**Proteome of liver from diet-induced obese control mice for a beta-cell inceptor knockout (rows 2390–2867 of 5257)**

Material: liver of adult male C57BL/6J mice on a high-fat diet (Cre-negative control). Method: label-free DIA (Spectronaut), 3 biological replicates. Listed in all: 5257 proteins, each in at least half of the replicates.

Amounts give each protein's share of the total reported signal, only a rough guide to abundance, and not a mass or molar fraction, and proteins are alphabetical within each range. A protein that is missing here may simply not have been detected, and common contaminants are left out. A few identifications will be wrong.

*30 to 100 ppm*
Aaas (Aladin)
Aak1 (AP2-associated protein kinase 1)
Abcc3 (ATP-binding cassette sub-family C member 3)
Abhd5 (1-acylglycerol-3-phosphate O-acyltransferase ABHD5)
Acin1 (Apoptotic chromatin condensation inducer in the nucleus)
Acmsd (2-amino-3-carboxymuconate-6-semialdehyde decarboxylase)
Acot12 (Acetyl-coenzyme A thioesterase)
Acox2 (Peroxisomal acyl-coenzyme A oxidase 2)
Acsm5 (Acyl-coenzyme A synthetase ACSM5, mitochondrial)
Actr10 (Actin-related protein 10)
Ada (Adenosine deaminase)
Adam10 (Disintegrin and metalloproteinase domain-containing protein 10)
Afdn (Afadin)
Afg3l1 (Mitochondrial inner membrane m-AAA protease component AFG3L1)
Afg3l2 (Mitochondrial inner membrane m-AAA protease component AFG3L2)
Agfg1 (Arf-GAP domain and FG repeat-containing protein 1)
Agk (Acylglycerol kinase, mitochondrial)
Ago2 (Protein argonaute-2)
Agrn (Isoform of A2ASQ1, Agrin)
Ahsg (Alpha-2-HS-glycoprotein)
Aimp1 (Aminoacyl tRNA synthase complex-interacting multifunctional protein 1)
Alg10b (Dol-P-Glc:Glc(2)Man(9)GlcNAc(2)-PP-Dol alpha-1,2-glucosyltransferase)
Ank1 (Ankyrin-1)
Ankrd44 (Serine/threonine-protein phosphatase 6 regulatory ankyrin repeat subunit B)
Ap3d1 (AP-3 complex subunit delta-1)
Api5 (Apoptosis inhibitor 5)
Apmap (Adipocyte plasma membrane-associated protein)
Apoa4 (Apolipoprotein A-IV)
Apob (Apolipoprotein B-100)
Arf6 (ADP-ribosylation factor 6)
Arhgap1 (Rho GTPase-activating protein 1)
Arhgef10l (Rho guanine nucleotide exchange factor 10-like protein)
Arhgef7 (Rho guanine nucleotide exchange factor 7)
Ascc1 (Activating signal cointegrator 1 complex subunit 1)
Ascc2 (Activating signal cointegrator 1 complex subunit 2)
Atg7 (Ubiquitin-like modifier-activating enzyme ATG7)
Atp6v1b2 (V-type proton ATPase subunit B, brain isoform)
Atp6v1c1 (V-type proton ATPase subunit C 1)
Atp8b1 (Phospholipid-transporting ATPase IC)
Atpaf2 (ATP synthase mitochondrial F1 complex assembly factor 2)
Babam2 (BRISC and BRCA1-A complex member 2)
Baiap2 (BAR/IMD domain-containing adapter protein 2)
Bcas2 (Pre-mRNA-splicing factor SPF27)
Bcl2l13 (Bcl-2-like protein 13)
Birc6 (Dual E2 ubiquitin-conjugating enzyme/E3 ubiquitin-protein ligase BIRC6)
Brap (BRCA1-associated protein)
Brd3 (Bromodomain-containing protein 3)
Bsdc1 (BSD domain-containing protein 1)
Bub3 (Mitotic checkpoint protein BUB3)
C1qbp (Isoform of O35658, Complement component 1 Q subcomponent-binding protein, mitochondrial)
C2cd2 (C2 domain-containing protein 2)
C7 (Complement component C7)
Ca14 (Carbonic anhydrase 14)
Cacybp (Calcyclin-binding protein)
Cars1 (Cysteine--tRNA ligase, cytoplasmic)
Cars2 (Probable cysteine--tRNA ligase, mitochondrial)
Casp3 (Caspase-3)
Ccar1 (Cell division cycle and apoptosis regulator protein 1)
Ccdc47 (PAT complex subunit CCDC47)
Ccdc91 (Coiled-coil domain-containing protein 91)
Ccdc93 (Coiled-coil domain-containing protein 93)
Cd2ap (CD2-associated protein)
Cd68 (Macrosialin)
Cdh2 (Cadherin-2)
Cdh5 (Cadherin-5)
Cdk5 (Cyclin-dependent kinase 5)
Cdk6 (Cyclin-dependent kinase 6)
Cdo1 (Cysteine dioxygenase type 1)
Chgb (Secretogranin-1)
Chp1 (Calcineurin B homologous protein 1)
Ckap5 (Cytoskeleton-associated protein 5)
Ckb (Creatine kinase B-type)
Clasp2 (CLIP-associating protein 2)
Clcc1 (Chloride channel CLIC-like protein 1)
Clint1 (Isoform of Q99KN9, Clathrin interactor 1)
Cltb (Clathrin light chain B)
Cntn1 (Contactin-1)
Cog2 (Conserved oligomeric Golgi complex subunit 2)
Colgalt1 (Procollagen galactosyltransferase 1)
Coq3 (Ubiquinone biosynthesis O-methyltransferase, mitochondrial)
Coro1a (Coronin-1A)
Coro7 (Coronin-7)
Cpb2 (Carboxypeptidase B2)
Cpn2 (Carboxypeptidase N subunit 2)
Cpsf6 (Isoform of Q6NVF9, Cleavage and polyadenylation specificity factor subunit 6)
Crbn (Protein cereblon)
Creld1 (Protein disulfide isomerase Creld1)
Csnk1a1 (Casein kinase I isoform alpha)
Csrp1 (Cysteine and glycine-rich protein 1)
Cstf2 (Cleavage stimulation factor subunit 2)
Cul1 (Cullin-1)
Cutc (Copper homeostasis protein cutC homolog)
Cwf19l1 (CWF19-like protein 1)
Cxadr (Coxsackievirus and adenovirus receptor homolog)
Cyp2c37 (Cytochrome P450 2C37)
Cyp2j6 (Cytochrome P450 2J6)
Cyp4a14 (Cytochrome P450 4A14)
Dbr1 (Lariat debranching enzyme)
Dcaf11 (DDB1- and CUL4-associated factor 11)
Dcaf8 (DDB1- and CUL4-associated factor 8)
Dctn6 (Dynactin subunit 6)
Ddc (Aromatic-L-amino-acid decarboxylase)
Ddx23 (RNA helicase)
Ddx3x (ATP-dependent RNA helicase DDX3X)
Dek (Protein DEK)
Denr (Density-regulated protein)
Deptor (DEP domain-containing mTOR-interacting protein)
Dlg1 (Disks large homolog 1)
Dmd (Dystrophin)
Dph1 (2-(3-amino-3-carboxypropyl)histidine synthase subunit 1)
Dpp9 (Dipeptidyl peptidase 9)
Dstn (Destrin)
Dync1h1 (Cytoplasmic dynein 1 heavy chain 1)
Ebna1bp2 (Probable rRNA-processing protein EBP2)
Edc4 (Enhancer of mRNA-decapping protein 4)
Edf1 (Endothelial differentiation-related factor 1)
Efr3a (Protein EFR3 homolog A)
Ehd4 (EH domain-containing protein 4)
Eif2b2 (Translation initiation factor eIF2B subunit beta)
Eif2b3 (NTP_transferase domain-containing protein)
Eif2b4 (Translation initiation factor eIF2B subunit delta)
Eif2s2 (Eukaryotic translation initiation factor 2 subunit 2)
Eif3d (Eukaryotic translation initiation factor 3 subunit D)
Eif4a3 (Eukaryotic initiation factor 4A-III)
Eif4e2 (Eukaryotic translation initiation factor 4E type 2)
Eif4ebp1 (Eukaryotic translation initiation factor 4E-binding protein 1)
Eif5b (Eukaryotic translation initiation factor 5B)
Elac2 (Zinc phosphodiesterase ELAC protein 2)
Elovl1 (Very long chain fatty acid elongase 1)
Elp1 (Elongator complex protein 1)
Emc8 (ER membrane protein complex subunit 8)
Entpd1 (Ectonucleoside triphosphate diphosphohydrolase 1)
Epm2a (Laforin)
Epm2aip1 (EPM2A-interacting protein 1)
Eps15l1 (Epidermal growth factor receptor substrate 15-like 1)
Erlin2 (Erlin-2)
Ero1a (ERO1-like protein alpha)
Esyt1 (Extended synaptotagmin-1)
Exoc4 (Exocyst complex component 4)
Exosc10 (Exosome complex component 10)
Exosc4 (Exosome complex component RRP41)
Exosc7 (Exosome complex exonuclease RRP42)
F11r (Junctional adhesion molecule A)
Fabp7 (Fatty acid-binding protein, brain)
Faf1 (FAS-associated factor 1)
Fam114a1 (Protein Noxp20)
Fam234a (Protein FAM234A)
Fam3c (Protein FAM3C)
Fam83h (Protein FAM83H)
Fam91a1 (Protein FAM91A1)
Farp1 (FERM, ARHGEF and pleckstrin domain-containing protein 1)
Fastkd2 (FAST kinase domain-containing protein 2, mitochondrial)
Fbxo21 (F-box only protein 21)
Fbxo22 (F-box only protein 22)
Fcsk (L-fucose kinase)
Fech (Ferrochelatase, mitochondrial)
Fhip2a (FHF complex subunit HOOK interacting protein 2A)
Fkbp1a (Peptidyl-prolyl cis-trans isomerase FKBP1A)
Fkbp8 (Peptidyl-prolyl cis-trans isomerase FKBP8)
Fmo2 (Dimethylaniline monooxygenase [N-oxide-forming] 2)
Focad (Focadhesin)
Foxk1 (Forkhead box protein K1)
Gas2 (Growth arrest-specific protein 2)
Gbf1 (Golgi-specific brefeldin A-resistance guanine nucleotide exchange factor 1)
Gch1 (GTP cyclohydrolase 1)
Gclm (Glutamate--cysteine ligase regulatory subunit)
Gfm2 (Ribosome-releasing factor 2, mitochondrial)
Ggt1 (Glutathione hydrolase 1 proenzyme)
Glrx2 (Glutaredoxin-2, mitochondrial)
Gm4788 (Predicted gene 4788)
Gnai2 (Guanine nucleotide-binding protein G(i) subunit alpha-2)
Gnb2 (Guanine nucleotide-binding protein G(I)/G(S)/G(T) subunit beta-2)
Gosr2 (Golgi SNAP receptor complex member 2)
Gsn (Gelsolin)
Gtf2e2 (General transcription factor IIE subunit 2)
Gucy1b1 (Guanylate cyclase soluble subunit beta-1)
H3-5/H3-3a (Histone H3.3C)
Hao1 (2-Hydroxyacid oxidase 1)
Hcfc1 (Host cell factor 1)
Hdgfl2 (Hepatoma-derived growth factor-related protein 2)
Herc4 (Probable E3 ubiquitin-protein ligase HERC4)
Hikeshi (Protein Hikeshi)
Hk1 (Hexokinase-1)
Hnf1a (Hepatocyte nuclear factor 1-alpha)
Hras (GTPase HRas)
Hspb1 (Heat shock protein beta-1)
Hspbp1 (Hsp70-binding protein 1)
Hspg2 (Isoform of Q05793, Basement membrane-specific heparan sulfate proteoglycan core protein)
Ibtk (Inhibitor of Bruton tyrosine kinase)
Igkv6-32 (Ig-like domain-containing protein)
Ikbkb (Inhibitor of nuclear factor kappa-B kinase subunit beta)
Impdh2 (Inosine-5'-monophosphate dehydrogenase 2)
Ints3 (Integrator complex subunit 3)
Itpr1 (Inositol 1,4,5-trisphosphate-gated calcium channel ITPR1)
Jakmip3 (Janus kinase and microtubule-interacting protein 3)
Kdm1a (Lysine-specific histone demethylase 1A)
Kidins220 (Isoform of E9Q9B7, ANK_REP_REGION domain-containing protein)
Klhl25 (Kelch-like protein 25)
Klhl9 (Kelch-like protein 9)
Lamp1 (Lysosome-associated membrane glycoprotein 1)
Lancl2 (LanC-like protein 2)
Lbr (Delta(14)-sterol reductase LBR)
Lgalsl (Galectin-related protein)
Lhpp (Phospholysine phosphohistidine inorganic pyrophosphate phosphatase)
Limd1 (LIM domain-containing protein 1)
Lmf2 (Lipase maturation factor 2)
Lsm14a (Protein LSM14 homolog A)
Lyrm4 (LYR motif-containing protein 4)
Mad1l1 (Mitotic spindle assembly checkpoint protein MAD1)
Magix (PDZ domain-containing protein MAGIX)
Magt1 (Dolichyl-diphosphooligosaccharide--protein glycosyltransferase subunit MAGT1)
Man2b1 (Lysosomal alpha-mannosidase)
Mapk10 (Mitogen-activated protein kinase 10)
Mapre3 (Microtubule-associated protein RP/EB family member 3)
Masp2 (Mannan-binding lectin serine protease 2)
Mbl1 (Mannose-binding protein A)
Mcm4 (DNA replication licensing factor MCM4)
Mcmbp (Mini-chromosome maintenance complex-binding protein)
Mcrip1 (Mapk-regulated corepressor-interacting protein 1)
Met (Hepatocyte growth factor receptor)
MGI:2140466 (Uncharacterized protein C1orf50 homolog)
Mib2 (E3 ubiquitin-protein ligase MIB2)
Mindy1 (Ubiquitin carboxyl-terminal hydrolase MINDY-1)
Mon2 (Protein MON2 homolog)
Morf4l1 (Mortality factor 4-like protein 1)
Mpdz (Multiple PDZ domain protein)
Mpi (Mannose-6-phosphate isomerase)
Mrpl12 (Large ribosomal subunit protein bL12m)
Mrpl17 (Large ribosomal subunit protein bL17m)
Mrpl21 (Large ribosomal subunit protein bL21m)
Mrpl32 (Large ribosomal subunit protein bL32m)
Mrpl51 (Large ribosomal subunit protein mL51)
Mrps12 (Small ribosomal subunit protein uS12m)
Mrps22 (Small ribosomal subunit protein mS22)
Mrps34 (Small ribosomal subunit protein mS34)
Msh6 (DNA mismatch repair protein Msh6)
Msmo1 (Methylsterol monooxygenase 1)
Msrb1 (Methionine-R-sulfoxide reductase B1)
mt-Nd2 (NADH-ubiquinone oxidoreductase chain 2)
Mtap (S-methyl-5'-thioadenosine phosphorylase)
Mtch1 (Mitochondrial carrier homolog 1)
Mtfr1l (Mitochondrial fission regulator 1-like)
Mtmr1 (Phosphatidylinositol-3-phosphate phosphatase MTMR1)
Mtor (Serine/threonine-protein kinase mTOR)
Mybbp1a (Myb-binding protein 1A)
Myh14 (Myosin-14)
Myo1d (Unconventional myosin-Id)
Myorg (Myogenesis-regulating glycosidase)
Nae1 (NEDD8-activating enzyme E1 regulatory subunit)
Nars2 (Asparaginyl-tRNA synthetase)
Ncln (BOS complex subunit NCLN)
Ndufa3 (NADH dehydrogenase [ubiquinone] 1 alpha subcomplex subunit 3)
Ndufaf3 (NADH dehydrogenase [ubiquinone] 1 alpha subcomplex assembly factor 3)
Ndufc2 (NADH dehydrogenase [ubiquinone] 1 subunit C2)
Necap1 (Adaptin ear-binding coat-associated protein 1)
Nif3l1 (NIF3-like protein 1)
Nkiras2 (NF-kappa-B inhibitor-interacting Ras-like protein 2)
Nmt2 (Glycylpeptide N-tetradecanoyltransferase 2)
Noc2l (Isoform of Q9WV70, Nucleolar complex protein 2 homolog)
Nop58 (Nucleolar protein 58)
Npl (N-acetylneuraminate lyase)
Nt5c2 (Cytosolic purine 5'-nucleotidase)
Nt5c3a (Cytosolic 5'-nucleotidase 3A)
Nub1 (NEDD8 ultimate buster 1)
Nucb1 (Nucleobindin-1)
Nudc (Nuclear migration protein nudC)
Nudt13 (NAD(P)H pyrophosphatase NUDT13, mitochondrial)
Nudt16 (U8 snoRNA-decapping enzyme)
Numa1 (Nuclear mitotic apparatus protein 1)
Nup155 (Nuclear pore complex protein Nup155)
Optn (Optineurin)
Orm1 (Alpha-1-acid glycoprotein 1)
Osbpl1a (Oxysterol-binding protein-related protein 1)
Pacs1 (Phosphofurin acidic cluster sorting protein 1)
Pacs2 (Phosphofurin acidic cluster sorting protein 2)
Pacsin2 (Protein kinase C and casein kinase substrate in neurons protein 2)
Pak2 (Serine/threonine-protein kinase PAK 2)
Parp1 (Isoform of P11103, Poly)
Parp10 (Protein mono-ADP-ribosyltransferase PARP10)
Pcdh1 (Isoform of Q8CFX3, Protocadherin 1)
Pcif1 (mRNA (2'-O-methyladenosine-N(6)-)-methyltransferase)
Pcna (Proliferating cell nuclear antigen)
Pdap1 (28 kDa heat- and acid-stable phosphoprotein)
Pdcd10 (Programmed cell death protein 10)
Pdcd2 (Programmed cell death protein 2)
Pdcl3 (Phosducin-like protein 3)
Pde8a (High affinity cAMP-specific and IBMX-insensitive 3',5'-cyclic phosphodiesterase 8A)
Pdlim1 (PDZ and LIM domain protein 1)
Pef1 (Peflin)
Pf4 (Platelet factor 4)
Pfkp (ATP-dependent 6-phosphofructokinase, platelet type)
Pgm2 (Phosphopentomutase)
Phc2 (Polyhomeotic-like protein 2)
Pi4ka (Phosphatidylinositol 4-kinase alpha)
Pi4kb (Phosphatidylinositol 4-kinase beta)
Pip4p2 (Type 2 phosphatidylinositol 4,5-bisphosphate 4-phosphatase)
Pir (Pirin)
Pithd1 (PITH domain-containing protein 1)
Pitpnb (Isoform of P53811, Phosphatidylinositol transfer protein beta isoform)
Pla2g15 (Lysosomal phospholipase A and acyltransferase)
Plekhg3 (Pleckstrin homology domain-containing family G member 3)
Plod1 (Procollagen-lysine,2-oxoglutarate 5-dioxygenase 1)
Plpp3 (Phospholipid phosphatase 3)
Pls3 (Plastin-3)
Plscr1 (Phospholipid scramblase 1)
Plvap (Isoform of Q91VC4, Plasmalemma vesicle-associated protein)
Pnkd (Probable thioesterase PNKD)
Poglut1 (Protein O-glucosyltransferase 1)
Ppat (Amidophosphoribosyltransferase)
Ppfia1 (Ppfia1 protein)
Ppfibp1 (Liprin-beta-1)
Pphln1 (Periphilin-1)
Ppip5k2 (Inositol hexakisphosphate and diphosphoinositol-pentakisphosphate kinase 2)
Ppm1b (Protein phosphatase 1B)
Ppp2r1b (Serine/threonine-protein phosphatase 2A 65 kDa regulatory subunit A beta isoform)
Ppp4r3a (Serine/threonine-protein phosphatase 4 regulatory subunit 3A)
Prg2 (Bone marrow proteoglycan)
Prkaa1 (5'-AMP-activated protein kinase catalytic subunit alpha-1)
Prkag1 (5'-AMP-activated protein kinase subunit gamma-1)
Prkar2b (cAMP-dependent protein kinase type II-beta regulatory subunit)
Proc (Vitamin K-dependent protein C)
Prpf39 (Pre-mRNA-processing factor 39)
Prpf6 (Pre-mRNA-processing factor 6)
Psip1 (PC4 and SFRS1-interacting protein)
Psma4 (Proteasome subunit alpha type-4)
Psmd12 (26S proteasome non-ATPase regulatory subunit 12)
Psmd6 (26S proteasome non-ATPase regulatory subunit 6)
Ptcd3 (Small ribosomal subunit protein mS39)
Pten (Phosphatidylinositol 3,4,5-trisphosphate 3-phosphatase and dual-specificity protein phosphatase PTEN)
Ptpmt1 (Phosphatidylglycerophosphatase and protein-tyrosine phosphatase 1)
Ptpn9 (Tyrosine-protein phosphatase non-receptor type 9)
Ptrhd1 (Putative peptidyl-tRNA hydrolase PTRHD1)
Qsox1 (Sulfhydryl oxidase 1)
Raly (RNA-binding protein Raly)
Ranbp10 (Ran-binding protein 10)
Rangap1 (Ran GTPase-activating protein 1)
Rarres2 (Retinoic acid receptor responder protein 2)
Rbm10 (RNA-binding protein 10)
Rbm8a (RNA-binding protein 8A)
Rcn3 (Reticulocalbin-3)
Renbp (N-acylglucosamine 2-epimerase)
Rexo2 (Oligoribonuclease, mitochondrial)
Rmdn2 (Regulator of microtubule dynamics protein 2)
Rnaseh2a (Ribonuclease H2 subunit A)
Rnf114 (E3 ubiquitin-protein ligase RNF114)
Rnf121 (E3 ubiquitin ligase Rnf121)
Rragc (Ras-related GTP-binding protein C)
Rtcb (RNA-splicing ligase RtcB homolog)
Rusf1 (Isoform of Q91W34, RUS family member 1)
Saa4 (Serum amyloid A-4 protein)
Safb2 (Scaffold attachment factor B2)
Saraf (Store-operated calcium entry-associated regulatory factor)
Sarnp (SAP domain-containing ribonucleoprotein)
Scrn3 (Secernin-3)
Scyl2 (SCY1-like protein 2)
Sdhaf2 (Succinate dehydrogenase assembly factor 2, mitochondrial)
Sec11a (Signal peptidase complex catalytic subunit SEC11A)
Sec24c (Isoform of G3X972, Sec24-related gene family, member C (S. cerevisiae))
Selenop (Selenoprotein P)
Serpinb9 (SERPIN domain-containing protein)
Serpinf2 (Alpha-2-antiplasmin)
Sf3a2 (Isoform of Q62203, Splicing factor 3A subunit 2)
Sgpl1 (Sphingosine-1-phosphate lyase 1)
Shfl (Shiftless antiviral inhibitor of ribosomal frameshifting protein homolog)
Shtn1 (Shootin-1)
Sirt2 (NAD-dependent protein deacetylase sirtuin-2)
Skic2 (Superkiller complex protein 2)
Slc27a4 (Long-chain fatty acid transport protein 4)
Slc35b1 (Solute carrier family 35 member B1)
Slc3a2 (Amino acid transporter heavy chain SLC3A2)
Slc6a11 (Sodium- and chloride-dependent GABA transporter 3)
Slco2b1 (Solute carrier organic anion transporter family member 2B1)
Smc1a (Structural maintenance of chromosomes protein 1A)
Smyd3 (Histone-lysine N-methyltransferase SMYD3)
Snta1 (Alpha-1-syntrophin)
Snx27 (Sorting nexin-27)
Sorbs1 (Isoform of Q62417, Sorbin and SH3 domain-containing protein 1)
Spag9 (C-Jun-amino-terminal kinase-interacting protein 4)
Spcs3 (Signal peptidase complex subunit 3)
Spg7 (Mitochondrial inner membrane m-AAA protease component paraplegin)
Spryd7 (SPRY domain-containing protein 7)
Srek1 (Splicing regulatory glutamine/lysine-rich protein 1)
Srsf11 (RRM domain-containing protein)
Ssrp1 (FACT complex subunit SSRP1)
Stat2 (Isoform of Q9WVL2, Signal transducer and activator of transcription)
Strap (Serine-threonine kinase receptor-associated protein)
Stx18 (Syntaxin-18)
Stx4 (Syntaxin-4)
Stxbp1 (Syntaxin-binding protein 1)
Stxbp2 (Syntaxin-binding protein 2)
Sugct (Succinyl-CoA:glutarate CoA-transferase)
Sult5a1 (Isoform of Q91X36, Sulfotransferase)
Taf6l (TAF6-like RNA polymerase II p300/CBP-associated factor-associated factor 65 kDa subunit 6L)
Tagln (Transgelin)
Tbc1d17 (TBC1 domain family member 17)
Tbc1d24 (TBC1 domain family member 24)
Tbcb (Tubulin-folding cofactor B)
Tbcd (Tubulin-specific chaperone D)
Tefm (Transcription elongation factor, mitochondrial)
Tep1 (Telomerase protein component 1)
Tex264 (Testis-expressed protein 264 homolog)
Thop1 (Thimet oligopeptidase)
Thtpa (Thiamine-triphosphatase)
Thumpd3 (tRNA (guanine(6)-N(2))-methyltransferase THUMP3)
Thy1 (Thy-1 membrane glycoprotein)
Tial1 (Isoform of P70318, Nucleolysin TIAR)
Timm10b (Mitochondrial import inner membrane translocase subunit Tim10 B)
Timm13 (Mitochondrial import inner membrane translocase subunit Tim13)
Tjp3 (Tight junction protein ZO-3)
Tm7sf2 (Delta(14)-sterol reductase TM7SF2)
Tmed7 (GOLD domain-containing protein)
Tmem126a (Transmembrane protein 126A)
Tns1 (Isoform of E9Q0S6, Tensin 1)
Tomm40 (Mitochondrial import receptor subunit TOM40 homolog)
Tpd52l2 (Isoform of Q9CYZ2, Tumor protein D54)
Trappc8 (Trafficking protein particle complex 8)
Trim25 (E3 ubiquitin/ISG15 ligase TRIM25)
Trim28 (Transcription intermediary factor 1-beta)
Trnt1 (CCA tRNA nucleotidyltransferase 1, mitochondrial)
Tsn (Translin)
Tubb3 (Tubulin beta-3 chain)
Tubgcp2 (Gamma-tubulin complex component 2)
U2af1 (Splicing factor U2AF 35 kDa subunit)
Uap1 (UDP-N-acetylhexosamine pyrophosphorylase)
Uap1l1 (UDP-N-acetylhexosamine pyrophosphorylase-like protein 1)
Uba7 (Ubiquitin-like modifier-activating enzyme 7)
Ubac1 (Ubiquitin-associated domain-containing protein 1)
Ube2z (Ubiquitin-conjugating enzyme E2 Z)
Ubxn6 (UBX domain-containing protein 6)
Ufd1 (Ubiquitin recognition factor in ER-associated degradation protein 1)
Uggt1 (UDP-glucose:glycoprotein glucosyltransferase 1)
Unk (RING finger protein unkempt homolog)
Upp1 (Uridine phosphorylase 1)
Usp24 (Ubiquitin carboxyl-terminal hydrolase 24)
Usp7 (Isoform of Q6A4J8, Ubiquitin carboxyl-terminal hydrolase 7)
Usp9x (Isoform of P70398, Ubiquitinyl hydrolase 1)
Vamp7 (Vesicle-associated membrane protein 7)
Vamp8 (Vesicle-associated membrane protein 8)
Vapb (Vesicle-associated membrane protein-associated protein B)
Vasp (Vasodilator-stimulated phosphoprotein)
Vcpip1 (Deubiquitinating protein VCPIP1)
Vkorc1l1 (Vitamin K epoxide reductase complex subunit 1-like protein 1)
Vps13c (Intermembrane lipid transfer protein VPS13C)
Vps26b (Vacuolar protein sorting-associated protein 26B)
Vps39 (Vam6/Vps39-like protein)
Vps45 (Vacuolar protein sorting-associated protein 45)
Vps51 (Vacuolar protein sorting-associated protein 51 homolog)
Washc2 (WASH complex subunit 2)
Washc4 (WASH complex subunit 4)
Wbp2 (WW domain-binding protein 2)
Wdr59 (GATOR2 complex protein WDR59)
Wdr73 (Integrator complex assembly factor WDR73)
Wrnip1 (ATPase WRNIP1)
Wwtr1 (WW domain-containing transcription regulator protein 1)
Xpot (Exportin-T)
Yars1 (Tyrosine--tRNA ligase, cytoplasmic)
Ybx1 (Y-box-binding protein 1)
Ywhaq (14-3-3 protein theta)
Zbtb16 (Zinc finger and BTB domain-containing 16)
Zc3h15 (Zinc finger CCCH domain-containing protein 15)
Zc3hav1 (Isoform of Q3UPF5, Zinc finger CCCH-type antiviral protein 1)
Zfpl1 (Zinc finger protein-like 1)
Znf148 (Zinc finger protein 148)
Znf326 (DBIRD complex subunit ZNF326)
Zyg11b (Protein zyg-11 homolog B)
Zzef1 (Isoform of Q5SSH7, Zinc finger ZZ-type and EF-hand domain-containing protein 1)

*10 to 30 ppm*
Arhgap17 (Rho GTPase-activating protein 17)
Epb41 (Protein 4.1)
Fuom (Fucose mutarotase)
Grsf1 (G-rich sequence factor 1)
Inf2 (Isoform of Q0GNC1, Inverted formin-2)
Mcam (Cell surface glycoprotein MUC18)
Pdcd11 (Protein RRP5 homolog)
Prxl2b (Prostamide/prostaglandin F synthase)
Snrpd2 (Small nuclear ribonucleoprotein Sm D2)
Ube3a (Ubiquitin-protein ligase E3A)
Uros (Uroporphyrinogen-III synthase)
Yars2 (Tyrosine--tRNA ligase, mitochondrial)